Title: Bordetella pertussis pyrD, Dihydroorotate dehydrogenase (quinone)

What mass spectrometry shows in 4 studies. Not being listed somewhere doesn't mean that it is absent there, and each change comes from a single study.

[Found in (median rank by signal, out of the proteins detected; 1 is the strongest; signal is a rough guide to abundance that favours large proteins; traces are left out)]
• cultured cells	#640 of 1500 (4 studies, 290 to 720)

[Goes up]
• hfq deletion vs wild type, both in iron-depleted medium [Bordetella pertussis Tohama I cultured in Steiner-Scholte medium]: 4.7x (n=4)
• iron-depleted vs iron-replete medium, hfq mutant [Bordetella pertussis Tohama I cultured in Steiner-Scholte medium]: 5.9x (n=4)

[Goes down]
• hfq deletion vs wild type, both in iron-replete medium [Bordetella pertussis Tohama I cultured in Steiner-Scholte medium]: 5.8x (n=4)
• iron-depleted vs iron-replete medium, wild type [Bordetella pertussis Tohama I cultured in Steiner-Scholte medium]: 4.8x (n=4)